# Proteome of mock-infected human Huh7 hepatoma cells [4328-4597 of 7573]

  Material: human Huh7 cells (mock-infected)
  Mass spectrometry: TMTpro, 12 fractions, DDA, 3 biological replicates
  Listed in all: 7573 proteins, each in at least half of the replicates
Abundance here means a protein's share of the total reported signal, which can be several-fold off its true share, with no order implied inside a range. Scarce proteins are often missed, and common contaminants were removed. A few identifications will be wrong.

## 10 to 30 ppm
  AAGAB – Alpha- and gamma-adaptin-binding protein p34 [Q6PD74]
  ABCB8 – Mitochondrial potassium channel ATP-binding subunit [Q9NUT2]
  ABHD11 – sn-1-specific diacylglycerol lipase ABHD11 [Q8NFV4]
  ACTR8 – Actin-related protein 8 [Q9H981]
  ADD2 – Beta-adducin [P35612]
  ADO – 2-aminoethanethiol dioxygenase [Q96SZ5]
  AHCYL2 – Adenosylhomocysteinase 3 [Q96HN2]
  AIFM2 – Ferroptosis suppressor protein 1 [Q9BRQ8]
  AMDHD2 – N-acetylglucosamine-6-phosphate deacetylase [Q9Y303]
  APIP – Methylthioribulose-1-phosphate dehydratase [Q96GX9]
  APOOL – MICOS complex subunit MIC27 [Q6UXV4]
  ARHGAP18 – Rho GTPase-activating protein 18 [Q8N392]
  ARHGEF12 – Rho guanine nucleotide exchange factor 12 [Q9NZN5]
  ARID1B – AT-rich interactive domain-containing protein 1B [Q8NFD5]
  ARID4B – AT-rich interactive domain-containing protein 4B [Q4LE39]
  ARL14EP – ARL14 effector protein [Q8N8R7]
  ARL6IP4 – ADP-ribosylation factor-like protein 6-interacting protein 4 [Q66PJ3]
  ASPM – Abnormal spindle-like microcephaly-associated protein [Q8IZT6]
  ATF7IP – Activating transcription factor 7-interacting protein 1 [Q6VMQ6]
  ATG16L1 – Autophagy-related protein 16-1 [Q676U5]
  ATG9A – Autophagy-related protein 9A [Q7Z3C6]
  ATP5MJ – ATP synthase F(0) complex subunit j, mitochondrial [P56378]
  ATP6V1F – V-type proton ATPase subunit F [Q16864]
  ATP9A – Probable phospholipid-transporting ATPase IIA [O75110]
  ATR – Serine/threonine-protein kinase ATR [Q13535]
  AZGP1 – Zinc-alpha-2-glycoprotein [P25311]
  BCKDK – Branched-chain alpha-ketoacid dehydrogenase kinase [O14874]
  BRD7 – Bromodomain-containing protein 7 [Q9NPI1]
  BRI3BP – BRI3-binding protein [Q8WY22]
  BTN2A1 – Butyrophilin subfamily 2 member A1 [Q7KYR7]
  BUB1 – Mitotic checkpoint serine/threonine-protein kinase BUB1 [O43683]
  BUD13 – BUD13 homolog [Q9BRD0]
  C2orf49 – Ashwin [Q9BVC5]
  CAP2 – Adenylyl cyclase-associated protein 2 [P40123]
  CBL – E3 ubiquitin-protein ligase CBL [P22681]
  CBX2 – Chromobox protein homolog 2 [Q14781]
  CCDC117 – Coiled-coil domain-containing protein 117 [Q8IWD4]
  CCDC43 – Coiled-coil domain-containing protein 43 [Q96MW1]
  CCDC8 – Coiled-coil domain-containing protein 8 [Q9H0W5]
  CCNH – Cyclin-H [P51946]
  CCNYL1 – Cyclin-Y-like protein 1 [Q8N7R7]
  CDC45 – Cell division control protein 45 homolog [O75419]
  CDCA3 – Cell division cycle-associated protein 3 [Q99618]
  CEACAM1 – Cell adhesion molecule CEACAM1 [P13688]
  CEP43 – Centrosomal protein 43 [O95684]
  CHST14 – Carbohydrate sulfotransferase 14 [Q8NCH0]
  CISD3 – CDGSH iron-sulfur domain-containing protein 3, mitochondrial [P0C7P0]
  CLASRP – CLK4-associating serine/arginine rich protein [Q8N2M8]
  CNOT7 – CCR4-NOT transcription complex subunit 7 [Q9UIV1]
  COA1 – Cytochrome c oxidase assembly factor 1 homolog [Q9GZY4]
  COBLL1 – Cordon-bleu protein-like 1 [Q53SF7]
  CORO7 – Coronin-7 [P57737]
  CPNE2 – Copine-2 [Q96FN4]
  CRBN – Protein cereblon [Q96SW2]
  CSNK1D – Casein kinase I isoform delta [P48730]
  CTU2 – Cytoplasmic tRNA 2-thiolation protein 2 [Q2VPK5]
  CWC25 – Pre-mRNA-splicing factor CWC25 homolog [Q9NXE8]
  CWF19L2 – CWF19-like protein 2 [Q2TBE0]
  CYP2J2 – Cytochrome P450 2J2 [P51589]
  DAAM1 – Disheveled-associated activator of morphogenesis 1 [Q9Y4D1]
  DAB2 – Disabled homolog 2 [P98082]
  DCAKD – Dephospho-CoA kinase domain-containing protein [Q8WVC6]
  DCP1A – mRNA-decapping enzyme 1A [Q9NPI6]
  DCTN6 – Dynactin subunit 6 [O00399]
  DCTPP1 – dCTP pyrophosphatase 1 [Q9H773]
  DDC – Aromatic-L-amino-acid decarboxylase [P20711]
  DERL2 – Derlin-2 [Q9GZP9]
  DERPC – Decreased expression in renal and prostate cancer protein [P0CG12]
  DGCR8 – Microprocessor complex subunit DGCR8 [Q8WYQ5]
  DHPS – Deoxyhypusine synthase [P49366]
  DIAPH2 – Protein diaphanous homolog 2 [O60879]
  DNAJB4 – DnaJ homolog subfamily B member 4 [Q9UDY4]
  DOLPP1 – Dolichyldiphosphatase 1 [Q86YN1]
  DPYSL4 – Dihydropyrimidinase-related protein 4 [O14531]
  DTL – Denticleless protein homolog [Q9NZJ0]
  DUS3L – tRNA-dihydrouridine(47) synthase [NAD(P)(+)]-like [Q96G46]
  EGLN1 – Egl nine homolog 1 [Q9GZT9]
  EI24 – Etoposide-induced protein 2.4 homolog [O14681]
  EXT2 – Exostosin-2 [Q93063]
  FAM32A – Protein FAM32A [Q9Y421]
  FAM8A1 – Protein FAM8A1 [Q9UBU6]
  FARP2 – FERM, ARHGEF and pleckstrin domain-containing protein 2 [O94887]
  FBXO7 – F-box only protein 7 [Q9Y3I1]
  FCHO2 – F-BAR domain only protein 2 [Q0JRZ9]
  FHL3 – Four and a half LIM domains protein 3 [Q13643]
  FITM2 – Acyl-coenzyme A diphosphatase FITM2 [Q8N6M3]
  FNBP1 – Formin-binding protein 1 [Q96RU3]
  FNBP1L – Formin-binding protein 1-like [Q5T0N5]
  FOXP4 – Forkhead box protein P4 [Q8IVH2]
  FRYL – Protein furry homolog-like [O94915]
  FUT8 – Alpha-(1,6)-fucosyltransferase [Q9BYC5]
  GAB1 – GRB2-associated-binding protein 1 [Q13480]
  GATC – Glutamyl-tRNA(Gln) amidotransferase subunit C, mitochondrial [O43716]
  GATD1 – Glutamine amidotransferase-like class 1 domain-containing protein 1 [Q8NB37]
  GBA2 – Non-lysosomal glucosylceramidase [Q9HCG7]
  GJB1 – Gap junction beta-1 protein [P08034]
  GPR89B – Golgi pH regulator B [P0CG08]
  GRB7 – Growth factor receptor-bound protein 7 [Q14451]
  GTF2E1 – General transcription factor IIE subunit 1 [P29083]
  GTF2H1 – General transcription factor IIH subunit 1 [P32780]
  GTF2H2 – General transcription factor IIH subunit 2 [Q13888]
  HLA-C – HLA class I histocompatibility antigen, C alpha chain [P10321]
  HSPA1L – Heat shock 70 kDa protein 1-like [P34931]
  IAH1 – Isoamyl acetate-hydrolyzing esterase 1 homolog [Q2TAA2]
  IFT27 – Intraflagellar transport protein 27 homolog [Q9BW83]
  IGBP1 – Immunoglobulin-binding protein 1 [P78318]
  IKBKG – NF-kappa-B essential modulator [Q9Y6K9]
  IMPA1 – Inositol monophosphatase 1 [P29218]
  IMPA2 – Inositol monophosphatase 2 [O14732]
  IMPDH1 – Inosine-5'-monophosphate dehydrogenase 1 [P20839]
  INPP5K – Inositol polyphosphate 5-phosphatase K [Q9BT40]
  INTS10 – Integrator complex subunit 10 [Q9NVR2]
  ITPR1 – Inositol 1,4,5-trisphosphate-gated calcium channel ITPR1 [Q14643]
  KATNB1 – Katanin p80 WD40 repeat-containing subunit B1 [Q9BVA0]
  KDM5A – Lysine-specific demethylase 5A [P29375]
  KDM5C – Lysine-specific demethylase 5C [P41229]
  KDM6A – Lysine-specific demethylase 6A [O15550]
  KHDC4 – KH homology domain-containing protein 4 [Q7Z7F0]
  KHDRBS3 – KH domain-containing, RNA-binding, signal transduction-associated protein 3 [O75525]
  KIF16B – Kinesin-like protein KIF16B [Q96L93]
  KIF1C – Kinesin-like protein KIF1C [O43896]
  KIF5A – Kinesin heavy chain isoform 5A [Q12840]
  KLB – Beta-klotho [Q86Z14]
  KLF16 – Krueppel-like factor 16 [Q9BXK1]
  KMT2B – Histone-lysine N-methyltransferase 2B [Q9UMN6]
  LAD1 – Ladinin-1 [O00515]
  LRRC57 – Leucine-rich repeat-containing protein 57 [Q8N9N7]
  LSR – Lipolysis-stimulated lipoprotein receptor [Q86X29]
  MARK3 – MAP/microtubule affinity-regulating kinase 3 [P27448]
  MCRIP1 – Mapk-regulated corepressor-interacting protein 1 [C9JLW8]
  MED15 – Mediator of RNA polymerase II transcription subunit 15 [Q96RN5]
  MED25 – Mediator of RNA polymerase II transcription subunit 25 [Q71SY5]
  MED4 – Mediator of RNA polymerase II transcription subunit 4 [Q9NPJ6]
  MED6 – Mediator of RNA polymerase II transcription subunit 6 [O75586]
  METTL15 – 12S rRNA N(4)-cytidine methyltransferase METTL15 [A6NJ78]
  MGAT4B – Alpha-1,3-mannosyl-glycoprotein 4-beta-N-acetylglucosaminyltransferase B [Q9UQ53]
  MICALL1 – MICAL-like protein 1 [Q8N3F8]
  MIEN1 – Migration and invasion enhancer 1 [Q9BRT3]
  MMP14 – Matrix metalloproteinase-14 [P50281]
  MPV17L – Mpv17-like protein [Q2QL34]
  MRFAP1 – MORF4 family-associated protein 1 [Q9Y605]
  MRPL33 – Large ribosomal subunit protein bL33m [O75394]
  MTERF3 – Transcription termination factor 3, mitochondrial [Q96E29]
  MTMR12 – Myotubularin-related protein 12 [Q9C0I1]
  MTMR9 – Myotubularin-related protein 9 [Q96QG7]
  MYLK – Myosin light chain kinase, smooth muscle [Q15746]
  NAA35 – N-alpha-acetyltransferase 35, NatC auxiliary subunit [Q5VZE5]
  NEFL – Neurofilament light polypeptide [P07196]
  NFAT5 – Nuclear factor of activated T-cells 5 [O94916]
  NFKB2 – Nuclear factor NF-kappa-B p100 subunit [Q00653]
  NIPA2 – Magnesium transporter NIPA2 [Q8N8Q9]
  NIT1 – Deaminated glutathione amidase [Q86X76]
  NSL1 – Kinetochore-associated protein NSL1 homolog [Q96IY1]
  NUDT1 – Oxidized purine nucleoside triphosphate hydrolase [P36639]
  OGFOD3 – 2-oxoglutarate and iron-dependent oxygenase domain-containing protein 3 [Q6PK18]
  ORM2 – Alpha-1-acid glycoprotein 2 [P19652]
  OXCT1 – Succinyl-CoA:3-ketoacid coenzyme A transferase 1, mitochondrial [P55809]
  PANK4 – 4'-phosphopantetheine phosphatase [Q9NVE7]
  PARS2 – Probable proline--tRNA ligase, mitochondrial [Q7L3T8]
  PDCD2 – Programmed cell death protein 2 [Q16342]
  PDE3B – cGMP-inhibited 3',5'-cyclic phosphodiesterase 3B [Q13370]
  PDLIM3 – PDZ and LIM domain protein 3 [Q53GG5]
  PDXP – Chronophin [Q96GD0]
  PDZD8 – PDZ domain-containing protein 8 [Q8NEN9]
  PECAM1 – Platelet endothelial cell adhesion molecule [P16284]
  PEX19 – Peroxisomal biogenesis factor 19 [P40855]
  PEX6 – Peroxisomal ATPase PEX6 [Q13608]
  PHAX – Phosphorylated adapter RNA export protein [Q9H814]
  PHF8 – Histone lysine demethylase PHF8 [Q9UPP1]
  PIGA – Phosphatidylinositol N-acetylglucosaminyltransferase subunit A [P37287]
  PIP4K2B – Phosphatidylinositol 5-phosphate 4-kinase type-2 beta [P78356]
  POLG – DNA polymerase subunit gamma-1 [P54098]
  POLR2J – DNA-directed RNA polymerase II subunit RPB11-a [P52435]
  POMGNT2 – Protein O-linked-mannose beta-1,4-N-acetylglucosaminyltransferase 2 [Q8NAT1]
  PPIC – Peptidyl-prolyl cis-trans isomerase C [P45877]
  PPP4R3B – Serine/threonine-protein phosphatase 4 regulatory subunit 3B [Q5MIZ7]
  PRELID1 – PRELI domain-containing protein 1, mitochondrial [Q9Y255]
  PRPF38B – Pre-mRNA-splicing factor 38B [Q5VTL8]
  PRR12 – Proline-rich protein 12 [Q9ULL5]
  PTPN13 – Tyrosine-protein phosphatase non-receptor type 13 [Q12923]
  PTPN2 – Tyrosine-protein phosphatase non-receptor type 2 [P17706]
  PTPN9 – Tyrosine-protein phosphatase non-receptor type 9 [P43378]
  PUDP – Pseudouridine-5'-phosphatase [Q08623]
  PXN – Paxillin [P49023]
  RAB11A – Ras-related protein Rab-11A [P62491]
  RAB29 – Ras-related protein Rab-7L1 [O14966]
  RALYL – RNA-binding Raly-like protein [Q86SE5]
  RAP2B – Ras-related protein Rap-2b [P61225]
  RBM33 – RNA-binding protein 33 [Q96EV2]
  RBM7 – RNA-binding protein 7 [Q9Y580]
  RECQL5 – ATP-dependent DNA helicase Q5 [O94762]
  RHOC – Rho-related GTP-binding protein RhoC [P08134]
  RIPOR1 – Rho family-interacting cell polarization regulator 1 [Q6ZS17]
  RNF25 – E3 ubiquitin-protein ligase RNF25 [Q96BH1]
  RNGTT – mRNA-capping enzyme [O60942]
  ROBO1 – Roundabout homolog 1 [Q9Y6N7]
  RPP25 – Ribonuclease P protein subunit p25 [Q9BUL9]
  RPP25L – Ribonuclease P protein subunit p25-like protein [Q8N5L8]
  RTN3 – Reticulon-3 [O95197]
  SAMD1 – Sterile alpha motif domain-containing protein 1 [Q6SPF0]
  SBNO1 – Protein strawberry notch homolog 1 [A3KN83]
  SELENOS – Selenoprotein S [Q9BQE4]
  SEMA4G – Semaphorin-4G [Q9NTN9]
  SEPTIN6 – Septin-6 [Q14141]
  SERINC3 – Serine incorporator 3 [Q13530]
  SERPINE1 – Plasminogen activator inhibitor 1 [P05121]
  SERPINF1 – Pigment epithelium-derived factor [P36955]
  SETD1A – Histone-lysine N-methyltransferase SETD1A [O15047]
  SFMBT1 – Scm-like with four MBT domains protein 1 [Q9UHJ3]
  SFT2D3 – Vesicle transport protein SFT2C [Q587I9]
  SGO1 – Shugoshin 1 [Q5FBB7]
  SH3GLB1 – Endophilin-B1 [Q9Y371]
  SH3PXD2B – SH3 and PX domain-containing protein 2B [A1X283]
  SIN3B – Paired amphipathic helix protein Sin3b [O75182]
  SIPA1L3 – Signal-induced proliferation-associated 1-like protein 3 [O60292]
  SLC12A9 – Solute carrier family 12 member 9 [Q9BXP2]
  SLC19A1 – Reduced folate transporter [P41440]
  SLC23A2 – Solute carrier family 23 member 2 [Q9UGH3]
  SLC25A26 – Mitochondrial S-adenosylmethionine carrier protein [Q70HW3]
  SLC30A5 – Proton-coupled zinc antiporter SLC30A5 [Q8TAD4]
  SLMAP – Sarcolemmal membrane-associated protein [Q14BN4]
  SMAP2 – Stromal membrane-associated protein 2 [Q8WU79]
  SOWAHC – Ankyrin repeat domain-containing protein SOWAHC [Q53LP3]
  SP3 – Transcription factor Sp3 [Q02447]
  SPNS1 – Protein spinster homolog 1 [Q9H2V7]
  SPRYD7 – SPRY domain-containing protein 7 [Q5W111]
  SRP19 – Signal recognition particle 19 kDa protein [P09132]
  SS18L1 – Calcium-responsive transactivator [O75177]
  STAT5B – Signal transducer and activator of transcription 5B [P51692]
  STIM2 – Stromal interaction molecule 2 [Q9P246]
  STK11IP – Serine/threonine-protein kinase 11-interacting protein [Q8N1F8]
  STX17 – Syntaxin-17 [P56962]
  SYNGR2 – Synaptogyrin-2 [O43760]
  TAMM41 – Phosphatidate cytidylyltransferase, mitochondrial [Q96BW9]
  TANGO6 – Transport and Golgi organization protein 6 homolog [Q9C0B7]
  TCEA3 – Transcription elongation factor A protein 3 [O75764]
  TDRKH – Tudor and KH domain-containing protein [Q9Y2W6]
  TEX2 – Testis-expressed protein 2 [Q8IWB9]
  THAP11 – THAP domain-containing protein 11 [Q96EK4]
  THG1L – Probable tRNA(His) guanylyltransferase [Q9NWX6]
  TLN2 – Talin-2 [Q9Y4G6]
  TMED3 – Transmembrane emp24 domain-containing protein 3 [Q9Y3Q3]
  TMEM177 – Transmembrane protein 177 [Q53S58]
  TMEM59 – Transmembrane protein 59 [Q9BXS4]
  TMX4 – Thioredoxin-related transmembrane protein 4 [Q9H1E5]
  TOLLIP – Toll-interacting protein [Q9H0E2]
  TONSL – Tonsoku-like protein [Q96HA7]
  TP53I3 – Quinone oxidoreductase PIG3 [Q53FA7]
  TRAPPC11 – Trafficking protein particle complex subunit 11 [Q7Z392]
  TRAPPC2L – Trafficking protein particle complex subunit 2-like protein [Q9UL33]
  UACA – Uveal autoantigen with coiled-coil domains and ankyrin repeats [Q9BZF9]
  UBE2D1 – Ubiquitin-conjugating enzyme E2 D1 [P51668]
  UBP1 – Upstream-binding protein 1 [Q9NZI7]
  UBTD2 – Ubiquitin domain-containing protein 2 [Q8WUN7]
  UBXN6 – UBX domain-containing protein 6 [Q9BZV1]
  UGT1A6 – UDP-glucuronosyltransferase 1A6 [P19224]
  USP33 – Ubiquitin carboxyl-terminal hydrolase 33 [Q8TEY7]
  UXS1 – UDP-glucuronic acid decarboxylase 1 [Q8NBZ7]
  VMP1 – Vacuole membrane protein 1 [Q96GC9]
  VPS13A – Intermembrane lipid transfer protein VPS13A [Q96RL7]
  VPS33B – Vacuolar protein sorting-associated protein 33B [Q9H267]
  ZCCHC17 – Zinc finger CCHC domain-containing protein 17 [Q9NP64]
  ZCRB1 – Zinc finger CCHC-type and RNA-binding motif-containing protein 1 [Q8TBF4]
  ZGPAT – Zinc finger CCCH-type with G patch domain-containing protein [Q8N5A5]
  ZNF292 – Zinc finger protein 292 [O60281]
  ZNF346 – Zinc finger protein 346 [Q9UL40]
  ZNF44 – Zinc finger protein 44 [P15621]
  ZNF451 – E3 SUMO-protein ligase ZNF451 [Q9Y4E5]
  ZNF503 – Zinc finger protein 503 [Q96F45]
  ZNHIT1 – Zinc finger HIT domain-containing protein 1 [O43257]